# PPP2CB, Serine/threonine-protein phosphatase 2A catalytic subunit beta isoform in Homo sapiens (entries 1 to 261 of 522)

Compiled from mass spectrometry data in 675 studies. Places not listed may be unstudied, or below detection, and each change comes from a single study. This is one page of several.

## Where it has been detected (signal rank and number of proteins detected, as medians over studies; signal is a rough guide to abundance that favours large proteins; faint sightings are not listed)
  jejunal enteroids	no. 230 of 6700 (1 study)
  NCI-H660 cells	no. 360 of 9500 (1 study)
  AGS cells	no. 280 of 5300 (3 studies, 250 to 280)
  GAMG cells	no. 330 of 6600 (1 study)
  OE33 cells	no. 310 of 5500 (1 study)
  entorhinal cortex	no. 300 of 4800 (1 study)
  CA1 region of hippocampus	no. 320 of 5300 (1 study)
  pheochromocytoma cells	no. 260 of 3600 (1 study)
  organotypic epidermis	no. 360 of 6700 (1 study)
  perirhinal cortex	no. 340 of 4900 (1 study)
  A2780 cells	no. 440 of 7600 (2 studies, 340 to 530)
  brain	no. 380 of 4900 (4 studies, 180 to 830)
  midbrain organoids	no. 440 of 6300 (1 study)
  jejunal mucosa	no. 450 of 6400 (1 study)
  OVCAR-8 cells	no. 440 of 6000 (1 study)
  OECM-1 cells	no. 470 of 6700 (1 study)
  SW1990 cells	no. 480 of 7000 (1 study)
  A375R cells	no. 450 of 5600 (1 study)
  SEM cells	no. 550 of 8100 (1 study)
  occipital cortex	no. 380 of 3800 (1 study)
  iPSC-derived midbrain progenitor cells	no. 500 of 6700 (1 study)
  BJ-5ta cells	no. 490 of 6400 (1 study)
  parietal cortex	no. 380 of 3700 (1 study)
  medulla oblongata	no. 340 of 2900 (1 study)
  cultured cancer cells	no. 570 of 8300 (1 study)
  LNCaP cells	no. 500 of 6400 (4 studies, 340 to 1000)
  patient-derived tumoroids	no. 520 of 6600 (1 study)
  LM3 cells	no. 470 of 5300 (1 study)
  differentiated neural progenitor cells	no. 530 of 5900 (1 study)
  PC-3 cells	no. 580 of 6900 (3 studies, 410 to 3500)
  Mast97 cells	no. 650 of 8700 (1 study)
  HPAF-II cells	no. 500 of 4900 (1 study)
  HPNE cells	no. 500 of 4900 (1 study)
  temporal lobe	no. 440 of 3800 (1 study)
  KCNR cells	no. 670 of 8700 (1 study)
  MAST109 cells	no. 680 of 8700 (1 study)
  memory T cells	no. 550 of 5500 (1 study)
  KBM-7 cells	no. 650 of 7500 (1 study)
  anus	no. 380 of 2600 (1 study)
  brain organoids (Homo sapiens with Oropouche virus)	no. 550 of 5200 (1 study)
  enteroids	no. 610 of 6300 (1 study)
  skin organoid epidermis	no. 640 of 7100 (1 study)
  NT2-D1 cells	no. 540 of 4800 (1 study)
  liver sinusoidal endothelial cells	no. 640 of 6800 (1 study)
  SW620 cells	no. 660 of 7200 (2 studies, 660 to 670)
  LS1034 cells	no. 690 of 7900 (1 study)
  colorectal cancer organoid cells	no. 540 of 4700 (2 studies, 530 to 540)
  HMC3 cells	no. 720 of 8200 (1 study)
  colon cancer cells	no. 630 of 6100 (1 study)
  A375 cells	no. 630 of 5900 (6 studies, 430 to 3900)
  BT-549 cells	no. 560 of 4800 (3 studies, 520 to 590)
  cardiac organoids	no. 580 of 5000 (2 studies, 510 to 640)
  temporal cortex	no. 570 of 4800 (2 studies, 340 to 800)
  HUVEC-CS cells	no. 630 of 5900 (1 study)
  MIA PaCa-2 cells	no. 590 of 5200 (5 studies, 460 to 1200)
  N/TERT keratinocytes	no. 560 of 4700 (1 study)
  blood neutrophils	no. 550 of 4300 (5 studies, 380 to 670)
  mobilized peripheral blood CD34+ cells	no. 760 of 8300 (1 study)
  leukemic stem/progenitor cells	no. 740 of 7800 (1 study)
  intestinal epithelial cell monolayers	no. 620 of 5500 (1 study)
  endothelial cells	no. 570 of 4300 (1 study)
  umbilical vein endothelial cells	no. 630 of 5400 (3 studies, 350 to 680)
  BT-474 cells	no. 690 of 6100 (3 studies, 460 to 5400)
  Ishikawa cells	no. 650 of 5400 (2 studies, 540 to 760)
  hippocampus	no. 570 of 4100 (4 studies, 310 to 1400)
  iPSC-derived myoblasts	no. 680 of 5700 (1 study)
  MCF10A cells	no. 770 of 7200 (5 studies, 560 to 6100)
  RD cells (Homo sapiens with Enterovirus A71)	no. 470 of 2600 (1 study)
  naive T cells	no. 680 of 5400 (1 study)
  Panc-1 cells	no. 790 of 7200 (4 studies, 530 to 3800)
  thoracic aorta	no. 770 of 6800 (1 study)
  high-grade glioma	no. 630 of 4600 (1 study)
  jejunal enterocytes	no. 740 of 6200 (1 study)
  CD8+ T cell clones	no. 500 of 2800 (1 study)
  internal thoracic artery endothelial cells	no. 520 of 3000 (1 study)
  kidney tubular epithelial cells	no. 900 of 9200 (1 study)
  MM.1S cells	no. 700 of 5400 (3 studies, 450 to 940)
  heart	no. 550 of 3200 (2 studies, 520 to 580)
  pancreas	no. 770 of 6300 (2 studies, 610 to 930)
  Capan-2 cells	no. 680 of 4900 (1 study)
  HEK293 cells	no. 830 of 7000 (26 studies, middle half 480 to 3500)
  tonsil	no. 460 of 2200 (1 study)
  meibomian gland carcinoma cells	no. 610 of 3800 (1 study)
  skin	no. 610 of 3700 (7 studies, 440 to 1000)
  SW1463 cells	no. 930 of 8600 (1 study)
  Huh7 cells (Homo sapiens with Zika virus)	no. 430 of 1800 (1 study)
  imBMEP-A cells	no. 600 of 3500 (1 study)
  MDA-MB-231 cells	no. 730 of 5100 (23 studies, middle half 610 to 2100)
  pluripotent stem cell-derived neurons	no. 650 of 4100 (1 study)
  tumor pericytes	no. 770 of 5600 (1 study)
  U2OS cells	no. 700 of 4700 (13 studies, middle half 500 to 2900)
  HGEK-16 gingival keratinocytes (Homo sapiens with Aggregatibacter actinomycetemcomitans)	no. 590 of 3300 (1 study)
  HGEK-16 gingival keratinocytes (Homo sapiens with Aggregatibacter aphrophilus with Aggregatibacter actinomycetemcomitans)	no. 600 of 3300 (1 study)
  microglia	no. 880 of 7200 (1 study)
  breast	no. 790 of 5900 (3 studies, 620 to 1700)
  hematopoietic stem cells	no. 610 of 3500 (1 study)
  sensorimotor cortex	no. 590 of 3200 (1 study)
  AsPC-1 cells	no. 760 of 5300 (2 studies, 610 to 920)
  adipose-derived stem cells	no. 580 of 3100 (1 study)
  articular chondrocytes	no. 900 of 7200 (1 study)
  dermal lymphatic endothelial cells	no. 720 of 4600 (1 study)
  iPSC-derived cardiomyocytes	no. 600 of 3200 (5 studies, 480 to 1000)
  head and neck squamous cell carcinoma tumor	no. 1000 of 9200 (1 study)
  bladder cancer cell lines	no. 740 of 4900 (1 study)
  HGEK-16 gingival keratinocytes	no. 590 of 3100 (1 study)
  THP-1 macrophages	no. 750 of 4900 (7 studies, 410 to 3200)
  bone marrow mesenchymal progenitor cells	no. 630 of 3500 (1 study)
  luminal progenitor cells	no. 830 of 5800 (1 study)
  cerebral organoids	no. 930 of 7200 (4 studies, 320 to 3400)
  hepatic stellate cells	no. 880 of 6400 (1 study)
  middle temporal gyrus	no. 640 of 3200 (1 study)
  granulosa cells	no. 760 of 4600 (3 studies, 390 to 1800)
  HCCLM3 cells	no. 860 of 5800 (1 study)
  RPTEC/TERT1 cells	no. 650 of 3300 (2 studies, 600 to 710)
  white matter	no. 420 of 1400 (3 studies, 270 to 420)
  HGEK-16 gingival keratinocytes (Homo sapiens with Aggregatibacter aphrophilus)	no. 660 of 3300 (1 study)
  Huh7 cells (Homo sapiens with Poliovirus)	no. 500 of 1800 (1 study)
  adrenal gland	no. 880 of 5600 (2 studies, 680 to 1100)
  SK-N-BE(2) cells (Homo sapiens with Human alphaherpesvirus 3)	no. 880 of 5600 (1 study)
  C-33 A cells	no. 440 of 1400 (1 study)
  skeletal muscle	no. 530 of 2000 (8 studies, middle half 330 to 620)
  cerebellum	no. 710 of 3600 (2 studies, 400 to 1000)
  olfactory mucosa	no. 690 of 3300 (1 study)
  trigeminal ganglion	no. 570 of 2300 (1 study)
  RPE1 cells	no. 650 of 3000 (4 studies, 310 to 860)
  visceral adipose tissue	no. 480 of 1600 (1 study)
  coronary artery endothelial cells	no. 620 of 2600 (2 studies, 610 to 640)
  B-ALL cells	no. 530 of 1800 (1 study)
  HEK293T cells	no. 940 of 5800 (19 studies, middle half 500 to 2000)
  COR-L24 cells	no. 1200 of 8500 (1 study)
  Caco-2 cells (Homo sapiens with Severe acute respiratory syndrome coronavirus 2)	no. 890 of 5100 (2 studies, 850 to 930)
  semen	no. 530 of 1800 (1 study)
  melanoma	no. 880 of 4800 (1 study)
  craniopharyngioma	no. 760 of 3600 (1 study)
  left ventricle	no. 900 of 5000 (3 studies, 440 to 1100)
  esophagus	no. 970 of 5800 (3 studies, 440 to 1300)
  lymphoma cell lines	no. 1200 of 9100 (1 study)
  intervertebral disc	no. 480 of 1400 (1 study)
  aortic smooth muscle cells	no. 930 of 5300 (1 study)
  GSC456 glioblastoma stem cells	no. 1100 of 7000 (1 study)
  frontal cortex	no. 940 of 5300 (2 studies, 470 to 1400)
  U251 cells	no. 980 of 5700 (2 studies, 920 to 1000)
  A549 cells (Homo sapiens with Human adenovirus C serotype 5)	no. 980 of 5600 (1 study)
  TEX cells	no. 1100 of 6800 (1 study)
  stratum corneum	no. 770 of 3500 (1 study)
  786-O cells	no. 520 of 1600 (1 study)
  DKFZ-BT66 cells	no. 990 of 5700 (1 study)
  thrombus	no. 630 of 2300 (1 study)
  cytotrophoblast progenitor cells	no. 710 of 2900 (1 study)
  endometrium	no. 830 of 4000 (1 study)
  HSMM-C3 cells	no. 850 of 4100 (1 study)
  monocyte-derived macrophages	no. 880 of 4400 (4 studies, 640 to 930)
  Huh1 cells	no. 1000 of 5900 (2 studies, 770 to 1300)
  SiHa cells	no. 500 of 1400 (1 study)
  low-grade serous ovarian carcinoma cell lines	no. 980 of 5500 (1 study)
  Huh7 cells (Homo sapiens with Dengue virus)	no. 570 of 1800 (1 study)
  glomeruli	no. 850 of 4000 (2 studies, 740 to 970)
  iPSC-derived microglia	no. 1100 of 6700 (2 studies, 1000 to 1200)
  iPS cells	no. 790 of 3400 (3 studies, 540 to 4200)
  bone marrow mesenchymal stromal cells	no. 1000 of 5800 (1 study)
  Hs 578T cells	no. 1000 of 5600 (2 studies, 610 to 1400)
  UM-UC-3 cells	no. 760 of 3100 (1 study)
  ARPE-19 cells	no. 1300 of 8300 (1 study)
  induced pluripotent stem cells	no. 1200 of 7500 (10 studies, middle half 840 to 2500)
  myoblasts	no. 800 of 3400 (1 study)
  SK-N-SH cells (Homo sapiens with Japanese encephalitis virus)	no. 780 of 3200 (1 study)
  OCI-AML3 cells	no. 830 of 3500 (2 studies, 570 to 1100)
  DKFZ-BT40 cells	no. 1100 of 5600 (1 study)
  SK-N-SH cells (Homo sapiens with West Nile virus)	no. 820 of 3200 (1 study)
  HD-MB03 cells	no. 950 of 4300 (2 studies, 930 to 960)
  pancreatic islets	no. 990 of 4700 (3 studies, 390 to 1000)
  adipocytes	no. 800 of 3000 (1 study)
  HFF-1 cells (Homo sapiens with Monkeypox virus)	no. 800 of 3000 (1 study)
  brain microvascular endothelial cells	no. 1200 of 6500 (2 studies, 380 to 2000)
  left atrium	no. 1100 of 5300 (1 study)
  OMM2.5 cells	no. 850 of 3400 (1 study)
  SH-SY5Y cells	no. 1200 of 7100 (9 studies, middle half 680 to 3200)
  intervertebral disc (Homo sapiens with Mycobacterium tuberculosis)	no. 550 of 1400 (1 study)
  epidermal keratinocytes	no. 860 of 3400 (2 studies, 510 to 1200)
  tumor-associated macrophages	no. 1000 of 4700 (2 studies, 720 to 1300)
  SK-N-SH cells	no. 860 of 3300 (1 study)
  myoblasts (Homo sapiens with Zika virus)	no. 860 of 3300 (1 study)
  embryonic stem cells	no. 1400 of 8100 (4 studies, 770 to 6100)
  NALM-6 cells	no. 1400 of 8100 (1 study)
  NCI-H838 cells	no. 860 of 3100 (1 study)
  SUM159PT cells	no. 1200 of 6400 (2 studies, 630 to 1800)
  glioblastoma cells	no. 940 of 3600 (3 studies, 240 to 1400)
  MRC-5 cells	no. 1200 of 5900 (1 study)
  NCI-H1975 cells	no. 870 of 3000 (1 study)
  mammary epithelial and breast cancer cell lines	no. 1000 of 4300 (1 study)
  MEL202 R625G-DEG cells	no. 1400 of 7900 (1 study)
  MRC-5 cells (Homo sapiens with Simian adenovirus Y25 with Severe acute respiratory syndrome coronavirus 2)	no. 1200 of 5900 (1 study)
  HepaRG cells	no. 780 of 2300 (2 studies, 580 to 970)
  exocrine pancreas	no. 1200 of 5800 (2 studies, 660 to 1800)
  dorsolateral prefrontal cortex	no. 870 of 2800 (1 study)
  breast tumor	no. 1100 of 4700 (4 studies, 1000 to 1400)
  THP-1 cells	no. 1300 of 6000 (6 studies, 460 to 4300)
  skeletal muscle fibers	no. 770 of 2200 (7 studies, 450 to 1100)
  mesenchymal stem cells	no. 1200 of 5400 (2 studies, 570 to 1900)
  kidney	no. 730 of 1900 (3 studies, 520 to 980)
  mitral valve	no. 910 of 3000 (1 study)
  circulating osteoprogenitor cells	no. 900 of 2900 (1 study)
  bile duct	no. 1100 of 4600 (1 study)
  KGN cells	no. 1100 of 4600 (2 studies, 550 to 1700)
  skeletal muscle myotubes	no. 1000 of 3600 (1 study)
  myocardium	no. 900 of 2800 (1 study)
  lung tumor	no. 1200 of 4700 (3 studies, 750 to 2400)
  cardiac fibroblasts	no. 840 of 2400 (1 study)
  thyroid	no. 780 of 2100 (2 studies, 690 to 870)
  paraganglioma	no. 1000 of 3500 (1 study)
  brainstem organoids	no. 950 of 3000 (1 study)
  ascending colon	no. 820 of 2300 (1 study)
  myospheres	no. 860 of 2500 (1 study)
  A549 cells (Homo sapiens with Simian adenovirus Y25 with Severe acute respiratory syndrome coronavirus 2)	no. 1400 of 6400 (1 study)
  RH36 cells	no. 1100 of 4300 (1 study)
  pancreatic cancer cells	no. 1300 of 5900 (2 studies, 660 to 2000)
  Burkitt lymphoma tumor	no. 1200 of 4900 (1 study)
  cholangiocytes	no. 1500 of 7500 (1 study)
  Tig120 fibroblasts	no. 1000 of 3500 (1 study)
  neural stem cells	no. 1600 of 8400 (2 studies, 770 to 2400)
  cortical organoids	no. 1300 of 5400 (2 studies, 960 to 1600)
  HPAC cells	no. 1400 of 6100 (1 study)
  MCF-7 cells	no. 1500 of 7000 (12 studies, middle half 800 to 4100)
  tear fluid and conjunctival cells	no. 580 of 1100 (1 study)
  A549 cells	no. 1400 of 6500 (17 studies, middle half 900 to 3700)
  right atrium	no. 1300 of 5200 (2 studies, 990 to 1600)
  pancreatic stroma	no. 800 of 2000 (1 study)
  AMO-1 cells	no. 1300 of 5300 (1 study)
  LNCaP AI cells	no. 1500 of 6700 (1 study)
  differentiated SH-SY5Y cells	no. 660 of 1300 (1 study)
  skin mast cells	no. 980 of 2900 (1 study)
  TT cells	no. 1600 of 8100 (1 study)
  placenta	no. 920 of 2500 (1 study)
  soleus muscle	no. 1400 of 5800 (1 study)
  trophectoderm stem cells	no. 1000 of 3000 (1 study)
  HFF-1 cells (Homo sapiens with Human betaherpesvirus 5)	no. 1300 of 5100 (1 study)
  iPSC-derived astrocytes	no. 1500 of 6000 (2 studies, 640 to 2300)
  prostate	no. 950 of 2500 (3 studies, 940 to 1300)
  HCT116 cells	no. 1400 of 5600 (16 studies, middle half 680 to 2700)
  colon	no. 1300 of 4400 (3 studies, 970 to 2900)
  Huh7 cells	no. 1600 of 7200 (9 studies, middle half 840 to 1900)
  iPSC-derived macrophages	no. 1500 of 6400 (2 studies, 970 to 2100)
  HBLAK cells	no. 940 of 2400 (1 study)
  sperm	no. 930 of 2300 (6 studies, 570 to 1800)
  bone marrow mesenchymal stem cells	no. 1200 of 4000 (1 study)
  iPSC-derived cortical neurons	no. 1500 of 5500 (2 studies, 960 to 2000)
  NP/inner annulus fibrosus	no. 630 of 990 (1 study)
  BeWo b30 cells	no. 1200 of 3400 (1 study)
  adipose tissue mast cells	no. 1100 of 3000 (1 study)
  iPSC-derived midbrain dopaminergic neurons	no. 1700 of 6800 (2 studies, 990 to 2300)
  iPSC-derived astrocytes (Homo sapiens with JC polyomavirus)	no. 1800 of 7600 (1 study)
  HFFF-TERT fibroblasts (Homo sapiens with human cytomegalovirus)	no. 1600 of 5800 (1 study)
  MCF7-TR cells	no. 1100 of 3100 (1 study)
  K562 cells	no. 1700 of 7000 (14 studies, middle half 820 to 2900)
  testis	no. 1600 of 5700 (1 study)
  HepG2 cells	no. 1800 of 7000 (14 studies, middle half 650 to 4000)
  Ewing sarcoma cells	no. 1800 of 7300 (1 study)
  fibroblasts (Homo sapiens with Murine respirovirus)	no. 1800 of 7300 (1 study)
  hepatocyte spheroids	no. 1300 of 3700 (1 study)
  liver	no. 1500 of 4700 (14 studies, middle half 1200 to 3000)
  fibroblasts	no. 1900 of 7300 (3 studies, 440 to 2800)